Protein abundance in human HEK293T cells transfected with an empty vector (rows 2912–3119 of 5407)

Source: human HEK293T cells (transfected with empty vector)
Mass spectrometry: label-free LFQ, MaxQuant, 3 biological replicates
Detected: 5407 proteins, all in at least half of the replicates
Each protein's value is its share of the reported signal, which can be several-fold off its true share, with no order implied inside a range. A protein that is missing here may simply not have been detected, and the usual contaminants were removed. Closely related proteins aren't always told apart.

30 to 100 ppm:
Alpha-aminoadipic semialdehyde synthase, mitochondrial (AASS) [Q9UDR5]
Very long-chain specific acyl-CoA dehydrogenase, mitochondrial (ACADVL) [P49748]
Acyl-coenzyme A thioesterase 8 (ACOT8) [O14734]
Gamma-adducin (ADD3) [Q9UEY8]
Dolichyl-phosphate beta-glucosyltransferase (ALG5) [Q9Y673]
Dolichyl pyrophosphate Man9GlcNAc2 alpha-1,3-glucosyltransferase (ALG6) [Q9Y672]
Ankyrin repeat domain-containing protein 17 (ANKRD17) [O75179]
MICOS complex subunit MIC26 (APOO) [Q9BUR5]
RNA helicase aquarius (AQR) [O60306]
AT-rich interactive domain-containing protein 1A (ARID1A) [O14497]
E3 ubiquitin-protein ligase ARIH2 (ARIH2) [O95376]
Armadillo repeat-containing protein 1 (ARMC1) [Q9NVT9]
Armadillo repeat-containing protein 6 (ARMC6) [Q6NXE6]
Actin-related protein 2/3 complex subunit 5-like protein (ARPC5L) [Q9BPX5]
Probable bifunctional dTTP/UTP pyrophosphatase/methyltransferase protein (ASMTL) [O95671]
Ataxin-7-like protein 3B (ATXN7L3B) [Q96GX2]
Aurora kinase B (AURKB) [Q96GD4]
Beta-2-microglobulin (B2M) [P61769]
BRISC and BRCA1-A complex member 1 (BABAM1) [Q9NWV8]
BAG family molecular chaperone regulator 3 (BAG3) [O95817]
Bcl-2-like protein 13 (BCL2L13) [Q9BXK5]
Dual E2 ubiquitin-conjugating enzyme/E3 ubiquitin-protein ligase BIRC6 (BIRC6) [Q9NR09]
Serine hydrolase BPHL (BPHL) [Q86WA6]
Nucleosome-remodeling factor subunit BPTF (BPTF) [Q12830]
UPF0669 protein C6orf120 (C6orf120) [Q7Z4R8]
Cullin-associated NEDD8-dissociated protein 2 (CAND2) [O75155]
Protein CASC3 (CASC3) [O15234]
Core-binding factor subunit beta (CBFB) [Q13951]
Girdin (CCDC88A) [Q3V6T2]
Cyclin-T1 (CCNT1) [O60563]
CD276 antigen (CD276) [Q5ZPR3]
Cell division cycle protein 27 homolog (CDC27) [P30260]
Glutathione-specific gamma-glutamylcyclotransferase 2 (CHAC2) [Q8WUX2]
Chromatin assembly factor 1 subunit B (CHAF1B) [Q13112]
Coiled-coil-helix-coiled-coil-helix domain-containing protein 5 (CHCHD5) [Q9BSY4]
Probable cytosolic iron-sulfur protein assembly protein CIAO1 (CIAO1) [O76071]
ATP-dependent clpX-like chaperone, mitochondrial (CLPX) [O76031]
Cap-specific mRNA (nucleoside-2'-O-)-methyltransferase 1 (CMTR1) [Q8N1G2]
CCR4-NOT transcription complex subunit 10 (CNOT10) [Q9H9A5]
Coilin (COIL) [P38432]
2-methoxy-6-polyprenyl-1,4-benzoquinol methylase, mitochondrial (COQ5) [Q5HYK3]
Ubiquinone biosynthesis protein COQ9, mitochondrial (COQ9) [O75208]
Protein cereblon (CRBN) [Q96SW2]
Crooked neck-like protein 1 (CRNKL1) [Q9BZJ0]
Cartilage-associated protein (CRTAP) [O75718]
Casein kinase I isoform epsilon (CSNK1E) [P49674]
Protein CUSTOS (CUSTOS) [Q96C57]
Lanosterol 14-alpha demethylase (CYP51A1) [Q16850]
Deoxycytidine kinase (DCK) [P27707]
Probable ATP-dependent RNA helicase DDX10 (DDX10) [Q13206]
ATP-dependent RNA helicase DDX55 (DDX55) [Q8NHQ9]
ATP-dependent RNA helicase DHX8 (DHX8) [Q14562]
Death-inducer obliterator 1 (DIDO1) [Q9BTC0]
Dedicator of cytokinesis protein 6 (DOCK6) [Q96HP0]
Nondiscriminating glutamyl-tRNA synthetase EARS2, mitochondrial (EARS2) [Q5JPH6]
EF-hand domain-containing protein D2 (EFHD2) [Q96C19]
Ephrin-B1 (EFNB1) [P98172]
EH domain-containing protein 1 (EHD1) [Q9H4M9]
Eukaryotic translation initiation factor 4 gamma 3 (EIF4G3) [O43432]
Band 4.1-like protein 3 (EPB41L3) [Q9Y2J2]
Extended synaptotagmin-2 (ESYT2) [A0FGR8]
Exocyst complex component 3 (EXOC3) [O60645]
Exocyst complex component 4 (EXOC4) [Q96A65]
Soluble lamin-associated protein of 75 kDa (FAM169A) [Q9Y6X4]
F-box only protein 7 (FBXO7) [Q9Y3I1]
Squalene synthase (FDFT1) [P37268]
Filamin-C (FLNC) [Q14315]
FLYWCH family member 2 (FLYWCH2) [Q96CP2]
Glutamine amidotransferase-like class 1 domain-containing protein 1 (GATD1) [Q8NB37]
Glutaryl-CoA dehydrogenase, mitochondrial (GCDH) [Q92947]
Glucose-induced degradation protein 8 homolog (GID8) [Q9NWU2]
Guanine nucleotide-binding protein subunit alpha-13 (GNA13) [Q14344]
Bifunctional UDP-N-acetylglucosamine 2-epimerase/N-acetylmannosamine kinase (GNE) [Q9Y223]
G patch domain-containing protein 8 (GPATCH8) [Q9UKJ3]
Probable glutathione peroxidase 8 (GPX8) [Q8TED1]
Gelsolin (GSN) [P06396]
Transcription initiation factor IIB (GTF2B) [Q00403]
General transcription factor IIE subunit 1 (GTF2E1) [P29083]
General transcription factor 3C polypeptide 3 (GTF3C3) [Q9Y5Q9]
Hepatoma-derived growth factor-related protein 3 (HDGFL3) [Q9Y3E1]
Abasic site processing protein HMCES (HMCES) [Q96FZ2]
Heat shock protein beta-1 (HSPB1) [P04792]
NF-kappa-B essential modulator (IKBKG) [Q9Y6K9]
Integrator complex subunit 13 (INTS13) [Q9NVM9]
Junction plakoglobin (JUP) [P14923]
Katanin p80 WD40 repeat-containing subunit B1 (KATNB1) [Q9BVA0]
Lysine-specific demethylase 3B (KDM3B) [Q7LBC6]
KH domain-containing, RNA-binding, signal transduction-associated protein 3 (KHDRBS3) [O75525]
Kinesin-like protein KIF14 (KIF14) [Q15058]
Kinesin-like protein KIF23 (KIF23) [Q02241]
L-2-hydroxyglutarate dehydrogenase, mitochondrial (L2HGDH) [Q9H9P8]
Ragulator complex protein LAMTOR3 (LAMTOR3) [Q9UHA4]
RNA polymerase-associated protein LEO1 (LEO1) [Q8WVC0]
Leucine zipper protein 1 (LUZP1) [Q86V48]
Mitotic spindle assembly checkpoint protein MAD1 (MAD1L1) [Q9Y6D9]
Mitogen-activated protein kinase 14 (MAPK14) [Q16539]
Mitogen-activated protein kinase 9 (MAPK9) [P45984]
E3 ubiquitin-protein ligase MARCHF5 (MARCHF5) [Q9NX47]
Malonyl-CoA-acyl carrier protein transacylase, mitochondrial (MCAT) [Q8IVS2]
Menin (MEN1) [O00255]
7SK snRNA methylphosphate capping enzyme (MEPCE) [Q7L2J0]
[F-actin]-monooxygenase MICAL3 (MICAL3) [Q7RTP6]
ER membrane protein complex subunit 5 (MMGT1) [Q8N4V1]
M-phase phosphoprotein 6 (MPHOSPH6) [Q99547]
rRNA methyltransferase 3, mitochondrial (MRM3) [Q9HC36]
Large ribosomal subunit protein uL15m (MRPL15) [Q9P015]
Large ribosomal subunit protein mL45 (MRPL45) [Q9BRJ2]
Large ribosomal subunit protein uL29m (MRPL47) [Q9HD33]
Large ribosomal subunit protein mL49 (MRPL49) [Q13405]
Small ribosomal subunit protein uS12m (MRPS12) [O15235]
Small ribosomal subunit protein mS33 (MRPS33) [Q9Y291]
DNA mismatch repair protein Msh3 (MSH3) [P20585]
5-formyltetrahydrofolate cyclo-ligase (MTHFS) [P49914]
Poly(A) RNA polymerase, mitochondrial (MTPAP) [Q9NVV4]
Neural cell adhesion molecule 1 (NCAM1) [P13591]
Nuclear cap-binding protein subunit 3 (NCBP3) [Q53F19]
NADH dehydrogenase [ubiquinone] 1 beta subcomplex subunit 4 (NDUFB4) [O95168]
Ribosome quality control complex subunit NEMF (NEMF) [O60524]
Nuclear factor NF-kappa-B p105 subunit (NFKB1) [P19838]
NF-kappa-B-activating protein (NKAP) [Q8N5F7]
Nucleoside diphosphate kinase, mitochondrial (NME4) [O00746]
Nucleolar protein 10 (NOL10) [Q9BSC4]
Ribosome biogenesis protein NOP53 (NOP53) [Q9NZM5]
Nuclear receptor 2C2-associated protein (NR2C2AP) [Q86WQ0]
GTPase NRas (NRAS) [P01111]
Nucleobindin-1 (NUCB1) [Q02818]
Nucleoporin NUP188 (NUP188) [Q5SRE5]
Opioid growth factor receptor (OGFR) [Q9NZT2]
Dynamin-like GTPase OPA1, mitochondrial (OPA1) [O60313]
Oxysterol-binding protein-related protein 9 (OSBPL9) [Q96SU4]
Osteoclast-stimulating factor 1 (OSTF1) [Q92882]
Poly(A)-specific ribonuclease PARN (PARN) [O95453]
PAX3- and PAX7-binding protein 1 (PAXBP1) [Q9Y5B6]
PCI domain-containing protein 2 (PCID2) [Q5JVF3]
Pericentriolar material 1 protein (PCM1) [Q15154]
Phosphatidylinositol 4-kinase alpha (PI4KA) [P42356]
DNA polymerase alpha catalytic subunit (POLA1) [P09884]
DNA-directed RNA polymerase I subunit RPA1 (POLR1A) [O95602]
DNA-directed RNA polymerase II subunit RPB7 (POLR2G) [P62487]
DNA-directed RNA polymerase III subunit RPC3 (POLR3C) [Q9BUI4]
Serum paraoxonase/arylesterase 2 (PON2) [Q15165]
Ribonuclease P protein subunit p29 (POP4) [O95707]
Liprin-alpha-1 (PPFIA1) [Q13136]
E3 ubiquitin-protein ligase PPP1R11 (PPP1R11) [O60927]
Serine/threonine-protein phosphatase 6 regulatory subunit 2 (PPP6R2) [O75170]
5'-AMP-activated protein kinase catalytic subunit alpha-1 (PRKAA1) [Q13131]
Proteasome activator complex subunit 4 (PSME4) [Q14997]
Prostaglandin F2 receptor negative regulator (PTGFRN) [Q9P2B2]
Transcriptional regulator protein Pur-beta (PURB) [Q96QR8]
tRNA pseudouridine(38/39) synthase (PUS3) [Q9BZE2]
Ras-related protein Rab-5A (RAB5A) [P20339]
Rab-like protein 3 (RABL3) [Q5HYI8]
Ras-related C3 botulinum toxin substrate 3 (RAC3/RAC2) [P60763]
Ras-related protein Rap-2b (RAP2B) [P61225]
RNA binding motif protein, X-linked-like-1 (RBMXL1) [Q96E39]
RCC1-like G exchanging factor-like protein (RCC1L) [Q96I51]
Mitochondrial Rho GTPase 2 (RHOT2) [Q8IXI1]
Chaperone Ric-8A (RIC8A) [Q9NPQ8]
Serine/threonine-protein kinase RIO1 (RIOK1) [Q9BRS2]
Serine/threonine-protein kinase RIO2 (RIOK2) [Q9BVS4]
Ribonuclease T2 (RNASET2) [O00584]
E3 ubiquitin-protein ligase RNF123 (RNF123) [Q5XPI4]
E3 ubiquitin-protein ligase BRE1B (RNF40) [O75150]
RING-box protein 2 (RNF7) [Q9UBF6]
Rho-associated protein kinase 1 (ROCK1) [Q13464]
Ribosome production factor 1 (RPF1) [Q9H9Y2]
Active regulator of SIRT1 (RPS19BP1) [Q86WX3]
Protein SCAF11 (SCAF11) [Q99590]
Protein sel-1 homolog 1 (SEL1L) [Q9UBV2]
Sentrin-specific protease 3 (SENP3) [Q9H4L4]
Actin-histidine N-methyltransferase (SETD3) [Q86TU7]
NAD-dependent protein deacylase sirtuin-5, mitochondrial (SIRT5) [Q9NXA8]
Electrogenic aspartate/glutamate antiporter SLC25A12, mitochondrial (SLC25A12) [O75746]
Long-chain fatty acid transport protein 4 (SLC27A4) [Q6P1M0]
Solute carrier family 2, facilitated glucose transporter member 1 (SLC2A1) [P11166]
Mothers against decapentaplegic homolog 2 (SMAD2) [Q15796]
Stromal membrane-associated protein 2 (SMAP2) [Q8WU79]
Protein-lysine N-trimethyltransferase SMYD5 (SMYD5) [Q6GMV2]
Sorting nexin-17 (SNX17) [Q15036]
STING ER exit protein (STEEP1) [Q9H5V9]
Stromal interaction molecule 1 (STIM1) [Q13586]
Transcription elongation factor SPT4 (SUPT4H1) [P63272]
Nesprin-2 (SYNE2) [Q8WXH0]
Transforming acidic coiled-coil-containing protein 3 (TACC3) [Q9Y6A5]
Protein TASOR (TASOR) [Q9UK61]
Transmembrane protein 160 (TMEM160) [Q9NX00]
EKC/KEOPS complex subunit TPRKB (TPRKB) [Q9Y3C4]
Cdc42-interacting protein 4 (TRIP10) [Q15642]
E3 ubiquitin-protein ligase TRIP12 (TRIP12) [Q14669]
CCA tRNA nucleotidyltransferase 1, mitochondrial (TRNT1) [Q96Q11]
Pseudouridylate synthase TRUB1 (TRUB1) [Q8WWH5]
Tetratricopeptide repeat protein 21B (TTC21B) [Q7Z4L5]
Tetratricopeptide repeat protein 27 (TTC27) [Q6P3X3]
Gamma-tubulin complex component 2 (TUBGCP2) [Q9BSJ2]
Gamma-taxilin (TXLNG) [Q9NUQ3]
Ubiquitin-conjugating enzyme E2 G1 (UBE2G1) [P62253]
Ufm1-specific protease 2 (UFSP2) [Q9NUQ7]
Probable U3 small nucleolar RNA-associated protein 11 (UTP11) [Q9Y3A2]
U3 small nucleolar RNA-associated protein 14 homolog A (UTP14A) [Q9BVJ6]
Small subunit processome component 20 homolog (UTP20) [O75691]
Something about silencing protein 10 (UTP3) [Q9NQZ2]
WD repeat-containing protein 11 (WDR11) [Q9BZH6]
Xylulose kinase (XYLB) [O75191]
E3 ubiquitin-protein ligase ZFP91 (ZFP91) [Q96JP5]
Zinc finger MYM-type protein 4 (ZMYM4) [Q5VZL5]
Zinc finger protein 280C (ZNF280C) [Q8ND82]
Cytoplasmic 60S subunit biogenesis factor ZNF622 (ZNF622) [Q969S3]
Zinc finger protein 703 (ZNF703) [Q9H7S9]